**RTRAF, RNA transcription, translation and transport factor protein in Gallus gallus**

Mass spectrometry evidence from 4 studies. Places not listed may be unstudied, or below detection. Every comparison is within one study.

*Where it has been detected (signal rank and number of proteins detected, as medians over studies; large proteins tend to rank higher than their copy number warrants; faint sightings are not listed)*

embryonic fibroblasts; #600 of 2300 (1 study)
DT40 cells; #920 of 4100 (1 study)
brain; #1400 of 6300 (1 study)
liver; #1600 of 5300 (1 study)

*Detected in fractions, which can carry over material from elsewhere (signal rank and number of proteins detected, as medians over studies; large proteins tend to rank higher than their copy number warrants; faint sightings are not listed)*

DT40 cells, chromatin; #920 of 5700 (1 study)